queC (7-cyano-7-deazaguanine synthase), Helicobacter pylori [Q9ZLJ7]

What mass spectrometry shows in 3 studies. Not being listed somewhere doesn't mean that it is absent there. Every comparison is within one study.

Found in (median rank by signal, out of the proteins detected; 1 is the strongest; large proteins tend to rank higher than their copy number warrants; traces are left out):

cultured cells	no. 640 of 1100 (3 studies, 620 to 1300)

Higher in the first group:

trypsin shaving vs no trypsin, 20 min, unfixed cells [shaving supernatant of live Helicobacter pylori strain J99 cells]: 1.8× (n=4)
trypsin shaving vs no trypsin, 30 min, unfixed cells [shaving supernatant of live Helicobacter pylori strain J99 cells]: 3.7× (n=4)